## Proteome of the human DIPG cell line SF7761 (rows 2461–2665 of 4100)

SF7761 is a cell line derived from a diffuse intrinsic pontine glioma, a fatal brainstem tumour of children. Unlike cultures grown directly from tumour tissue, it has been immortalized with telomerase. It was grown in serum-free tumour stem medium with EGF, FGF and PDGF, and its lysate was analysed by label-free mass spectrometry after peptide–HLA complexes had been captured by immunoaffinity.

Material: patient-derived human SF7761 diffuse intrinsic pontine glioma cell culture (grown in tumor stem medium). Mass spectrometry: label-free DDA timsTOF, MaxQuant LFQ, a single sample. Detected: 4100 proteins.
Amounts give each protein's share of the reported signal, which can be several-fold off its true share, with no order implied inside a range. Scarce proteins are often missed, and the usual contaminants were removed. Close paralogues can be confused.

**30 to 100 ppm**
AAMP [Q13685]; ACOX1 [Q15067]; AGAP3 [Q96P47]; AGFG1 [P52594]; AKR1C2 [P52895]; AKT3 [Q9Y243]; ANKMY2 [Q8IV38]; ANKRD17 [O75179]; ARFGEF1 [Q9Y6D6]; ARHGEF1 [Q92888]; ATL1 [Q8WXF7]; ATP1B2 [P14415]; ATP6V1H [Q9UI12]; B3GLCT [Q6Y288]; BACC1 [Q8IXM2]; BCKDHB [P21953]; BID [P55957]; BNIP1 [Q12981]; C8orf82 [Q6P1X6]; CAMK2G [Q13555]; CAPN5 [O15484]; CHD1L [Q86WJ1]; CHORDC1 [Q9UHD1]; CHTOP [Q9Y3Y2]; CNN2 [Q99439]; COG7 [P83436]; COQ8A [Q8NI60]; CRK [P46108]; CUL2 [Q13617]; CUTA [O60888].
CUX1 [P39880]; DCAF1 [Q9Y4B6]; DCAF7 [P61962]; DCTN6 [O00399]; DCUN1D1 [Q96GG9]; DERA [Q9Y315]; DHX32 [Q7L7V1]; DHX36 [Q9H2U1]; DNMBP [Q6XZF7]; DOCK10 [Q96BY6]; DUSP12 [Q9UNI6]; DUSP3 [P51452]; DYNC1I2 [Q13409]; EIF2B2 [P49770]; EIF2D [P41214]; ELP3 [Q9H9T3]; EPHA5 [P54756]; EPS15 [P42566]; EXD2 [Q9NVH0]; EXOC1 [Q9NV70]; EXOSC9 [Q06265]; FBLN2 [P98095]; FBXL12 [Q9NXK8]; FBXO7 [Q9Y3I1]; FKBP11 [Q9NYL4]; FMC1 [Q96HJ9]; FNDC3B [Q53EP0]; GABARAP [O95166]; GGT7 [Q9UJ14]; GINS3 [Q9BRX5].
GIPC1 [O14908]; GMPR2 [Q9P2T1]; GNPNAT1 [Q96EK6]; GOLPH3 [Q9H4A6]; GOSR1 [O95249]; GPSM1 [Q86YR5]; GTF3C3 [Q9Y5Q9]; HMGN5 [P82970]; IDUA [P35475]; INTS14 [Q96SY0]; INTS3 [Q68E01]; IQGAP3 [Q86VI3]; IRF2BP2 [Q7Z5L9]; IRGQ [Q8WZA9]; IST1 [P53990]; ITM2C [Q9NQX7]; KCNAB2 [Q13303]; KIF1A [Q12756]; KPNA3 [O00505]; LCMT1 [Q9UIC8]; LRP8 [Q14114]; LRRC1 [Q9BTT6]; LRRC4B [Q9NT99]; LRWD1 [Q9UFC0]; LSM14B [Q9BX40]; LUC7L [Q9NQ29]; MAN1B1 [Q9UKM7]; MAZ [P56270]; MCUR1 [Q96AQ8]; MEMO1 [Q9Y316].
METAP2 [P50579]; MFF [Q9GZY8]; MGME1 [Q9BQP7]; MOV10 [Q9HCE1]; MPI [P34949]; MRPL13 [Q9BYD1]; MRPL17 [Q9NRX2]; MRPL20 [Q9BYC9]; MRPL24 [Q96A35]; MRPL3 [P09001]; MRPL37 [Q9BZE1]; MRPL45 [Q9BRJ2]; MRPL46 [Q9H2W6]; MRPL51 [Q4U2R6]; MRPS18C [Q9Y3D5]; MRPS23 [Q9Y3D9]; MRPS28 [Q9Y2Q9]; MRPS31 [Q92665]; MYO9B [Q13459]; NAA10 [P41227]; NAT10 [Q9H0A0]; NDUFAF1 [Q9Y375]; NELFA [Q9H3P2]; NFKB1 [P19838]; NLGN1 [Q8N2Q7]; NOTCH1 [P46531]; NPM3 [O75607]; NUDCD1 [Q96RS6]; NUDCD2 [Q8WVJ2]; NUDT9 [Q9BW91].
NUMA1 [Q14980]; OGT [O15294]; OSGEPL1 [Q9H4B0]; P4HA2 [O15460]; PALLD [Q8WX93]; PALS2 [Q9NZW5]; PAPOLA [P51003]; PDK3 [Q15120]; PELP1 [Q8IZL8]; PLD3 [Q8IV08]; PLRG1 [O43660]; POLG2 [Q9UHN1]; POLR2G [P62487]; POMGNT2 [Q8NAT1]; PPAT [Q06203]; PPP6R3 [Q5H9R7]; PRCC [Q92733]; PRKAA1 [Q13131]; PRKAB1 [Q9Y478]; PSMB6 [P28072]; PSMF1 [Q92530]; PTGR2 [Q8N8N7]; PTK2 [Q05397]; PTPRF [P10586]; PUM2 [Q8TB72]; PUS7 [Q96PZ0]; PVR [P15151]; Q6ZSR9 (Uncharacterized protein FLJ45252); RAB11FIP5 [Q9BXF6]; RFC2 [P35250].
RFC4 [P35249]; RGS6 [P49758]; RHOT2 [Q8IXI1]; RIF1 [Q5UIP0]; RNF2 [Q99496]; RNF40 [O75150]; RNPS1 [Q15287]; ROMO1 [P60602]; RPL36AL/RPL36A [Q969Q0]; RPP30 [P78346]; RTF1 [Q92541]; SARM1 [Q6SZW1]; SEC23IP [Q9Y6Y8]; SELENOT [P62341]; SEMA3A [Q14563]; SF3B5 [Q9BWJ5]; SIPA1L2 [Q9P2F8]; SLC25A10 [Q9UBX3]; SLC25A44 [Q96H78]; SLC35B2 [Q8TB61]; SLC35D1 [Q9NTN3]; SLC4A4 [Q9Y6R1]; SMG9 [Q9H0W8]; SNX17 [Q15036]; SNX4 [O95219]; SOX10 [P56693]; SPR [P35270]; STAM [Q92783]; STIM1 [Q13586]; TBC1D15 [Q8TC07].
TCOF1 [Q13428]; TELO2 [Q9Y4R8]; THOC5 [Q13769]; THOC6 [Q86W42]; TIMM23/TIMM23B [O14925]; TJP1 [Q07157]; TK1 [P04183]; TM7SF3 [Q9NS93]; TMED1 [Q13445]; TMEM87A [Q8NBN3]; TNPO2 [O14787]; TSG101 [Q99816]; UBASH3B [Q8TF42]; UBE2Q1 [Q7Z7E8]; UBE2Z [Q9H832]; UBE4A [Q14139]; VASP [P50552]; VPS16 [Q9H269]; VPS33A [Q96AX1]; WASL [O00401]; WNK1 [Q9H4A3]; XAB2 [Q9HCS7]; XPR1 [Q9UBH6]; ZC3H4 [Q9UPT8]; ZMYND8 [Q9ULU4].